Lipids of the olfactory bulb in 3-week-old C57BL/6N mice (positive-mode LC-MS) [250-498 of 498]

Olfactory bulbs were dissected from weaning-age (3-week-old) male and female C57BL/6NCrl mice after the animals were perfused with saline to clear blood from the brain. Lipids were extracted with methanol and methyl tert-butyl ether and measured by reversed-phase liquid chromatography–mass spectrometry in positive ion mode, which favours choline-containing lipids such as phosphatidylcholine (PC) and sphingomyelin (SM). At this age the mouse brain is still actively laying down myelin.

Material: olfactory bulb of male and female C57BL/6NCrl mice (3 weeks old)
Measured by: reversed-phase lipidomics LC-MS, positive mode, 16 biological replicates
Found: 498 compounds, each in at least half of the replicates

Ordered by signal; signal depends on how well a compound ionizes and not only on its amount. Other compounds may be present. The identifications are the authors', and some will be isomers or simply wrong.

CAR 14:0
PE 46:10
PC O-29:6 or PC P-29:5
TG 16:0_18:2_20:5
TG 16:0_18:0_20:0
PE 41:6
TG 18:0_22:6_22:6
SM 42:4;O2
PC 15:0_20:4
PE 17:0_18:1
SM 18:2;O2/16:0
TG 16:0_18:1_22:5
TG 18:1_18:2_22:6
Cer 18:2;O2/24:1
PE O-36:4 or PE P-36:3
LPE 18:1
PE O-40:6 or PE O-40:7
DG 18:0_20:3
DG 16:0_18:0
PC 37:6
PC 56:10
LPE O-16:1 or LPE P-16:0
PC O-25:6 or PC P-25:5
PC 29:0
Sphinganine
TG 14:0_16:0_22:6
CE 20:5
PC 54:5
PC 37:5
PC O-27:6 or PC P-27:5
PE 44:11
PE 38:7
SM 42:1;O3
PC 58:12
PS 39:6
PE 41:7
TG 18:0_18:0_22:6
TG 16:0_18:1_22:3
PS 42:5
TG 46:2
PC P-36:5 or PC O-36:6
PE O-41:4 or PE P-41:3
PC O-35:7 or PC P-35:6
LPE O-18:1 or LPE P-18:0
TG 16:0_18:1_22:4
LPC 18:2
CE 16:1
PC 52:6
TG 44:0
LPE 17:0
SM 18:2;O2/20:0
PC 52:4
SM 32:1;O2
LPC 16:1
PE 36:5
SM 33:1;O2
CE 20:2
PC 54:7
TG 50:3
PS 38:2
TG 18:0_18:1_20:3
TG 47:0
PI 38:3
PC 44:7
PC 41:7
LPC 24:6
PS 44:9
PC 42:4
LPC 20:1
PC 56:9
HexCer 18:1;O2/26:0
TG 49:1
PC 52:5
DG 16:0_18:2
TG 18:1_18:2_18:3
TG 16:0_18:2_20:4
DG 18:0_22:4
PE 40:3
DG 16:0_22:4
CE 16:0
PC 39:7
PC O-55:6 or PC P-55:5
PE P-40:3 or PE O-40:4
PI-Cer d38:4;O
PC O-38:6 or PC P-38:5
PC 37:3
HexCer 18:1;O2/18:1
PC 40:8 | found in 13 of 16
Cer 18:2;O2/20:0
LPC 20:0
TG 18:1_22:6_22:6
PC O-31:6 or PC P-31:5
TG 50:4
TG 52:5
PS 42:6
TG 44:1
PS 36:3
PC O-42:6 or PC P-42:5
TG 48:3
PS 34:2
PE 36:0
DG 24:0_18:1
TG 56:0
DG 18:2_20:4
PC O-38:0
Hex2Cer 18:1;O2/16:0
CAR 22:6
TG 15:0_16:0_18:2
PC 58:10
PC 17:1_18:2
PC O-36:6 or PC P-36:5 | found in 15 of 16
PC O-40:4 or PC P-40:3
PE 42:5
LPC 22:4
BMP 18:1_22:6
PC 58:11
TG 18:0_18:1_22:4
DG 32:1
PE O-32:0
TG 16:0_22:5_22:6
PE 37:1
DG 22:0_18:1
HexCer 18:2;O2/18:0
LPC 14:0
PC 46:12
LPC 20:2
LPC 24:0
DG 16:0_20:3
PS 42:4
TG 16:0_18:1_22:0
PC O-30:6 or PC P-30:5
CL 34:1_36:2
LPE O-18:2
TG 16:0_17:1_18:1
PE O-38:5 or PE P-38:4 | found in 8 of 16
PC 50:4
TG 18:0_18:1_20:1
Cer 18:1;O2/21:0
TG 44:2
PC O-42:4 or PC P-42:3
TG 42:0
TG 36:0
TG 40:0
CAR 18:2
PS 38:3 | found in 14 of 16
SM 41:2;O2
PC O-40:8 or PC P-40:7
PC O-30:7 or PC P-30:6
CAR 15:2
Cer 37:1;O2
BMP 20:4_20:4
CL 32:0_36:2 | found in 15 of 16
HexCer 17:1;O3/24:0;O
TG 18:1_18:1_22:4
TG 48:6
PC 60:12
TG 16:0_17:0_18:0
DG 18:1_22:4
Hex2Cer 18:1;O2/18:0 | found in 10 of 16
TG 58:1
LPC 22:0
TG 51:3
TG 14:0_15:0_16:0
CE 18:4 | found in 13 of 16
LPE O-27:6 or LPE P-27:5
LPE 20:3
SHexCer 18:1;O2/16:0 | found in 10 of 16
PC 44:6
PC 56:7
Sphingosine 20:1
PI 36:5
TG 18:1_18:1_22:0
DG 18:2_18:2
LPE 26:6
PC 56:6
TG 56:5
LPC O-16:1
LPC P-16:0 or LPC O-16:1
CE 18:3
CAR 20:1
CAR 20:0
CAR 12:0
LPC 19:0
PC O-29:7 or PC P-29:6
TG 16:0_18:2_18:3
TG 16:0_17:0_18:1
TG 18:1_18:2_24:0
PC O-32:6 or PC P-32:5
LPE 20:0
TG 18:1_18:1_24:0
LPE 24:4
LPC 20:3/0:0
LPE 24:5
PI 36:2 | found in 13 of 16
CAR 14:1
TG 42:1
TG 38:0
LPC 26:3 | found in 13 of 16
Cer 18:1;O2/26:0
LPE 24:6
TG 18:1_18:2_22:0
LPC 15:0
PC O-36:9 or PC P-36:8 | found in 14 of 16
TG 14:0_16:1_20:4 | found in 12 of 16
CAR 22:4
CAR 10:0
LPE 18:2
TG 17:1_18:1_18:2
TG 15:0_16:1_18:2 | found in 15 of 16
LPC O-18:1
CAR 17:0
TG 17:0_18:1_18:1
TG 10:0_18:1_18:2
LPC O-22:1 or LPC P-22:0
CAR 8:1
TG 54:4 | found in 15 of 16
TG 53:1
LPE 16:1
PC 35:5 | found in 8 of 16
TG O-18:0_20:0_20:1 | found in 13 of 16
TG 46:3 | found in 14 of 16
TG 18:2_20:4_20:4
TG 14:0_18:2_18:3 | found in 14 of 16
TG 17:0_18:1_18:2 | found in 14 of 16
LPC 22:5
Sphinganine 24:0 | found in 13 of 16
TG 18:2_20:4_20:5
LPC O-18:0
LPE 20:2 | found in 15 of 16
LPE 22:3
Sphinganine 20:0
TG 56:3
TG 56:4 | found in 15 of 16
TG 18:2_18:2_18:3 | found in 14 of 16
PC O-30:5 or PC P-30:4 | found in 8 of 16
TG O-20:0_20:1_20:1 | found in 9 of 16
PC O-44:5 or PC P-44:4 | found in 14 of 16
LPC 24:5 | found in 8 of 16
PC O-34:7 or PC P-34:6 | found in 12 of 16
Sphinganine 25:0 | found in 10 of 16
CAR 10:1
PC 35:3 | found in 9 of 16
TG 15:0_18:2_18:2 | found in 10 of 16
LPC O-24:0
LPC 17:1 | found in 14 of 16
LPC 21:0 | found in 8 of 16
TG 56:9
TG 17:1_18:2_18:2 | found in 8 of 16
TG 56:8